**LOC100136885 (Superoxide dismutase), Zea mays**

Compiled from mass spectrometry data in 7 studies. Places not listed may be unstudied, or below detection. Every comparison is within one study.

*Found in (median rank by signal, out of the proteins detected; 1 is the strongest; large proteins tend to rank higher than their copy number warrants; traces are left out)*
* leaf (Zea mays with Bipolaris maydis); rank 16 of 680 (1 study)
* leaf; rank 270 of 1200 (1 study)
* root; rank 560 of 2200 (3 studies, 270 to 820)

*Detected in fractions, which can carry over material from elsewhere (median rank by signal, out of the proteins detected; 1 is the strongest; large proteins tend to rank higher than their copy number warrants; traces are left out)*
* leaf, depleted of abundant proteins; rank 30 of 2100 (1 study)
* root apoplast, apoplastic fluid; rank 120 of 1200 (1 study)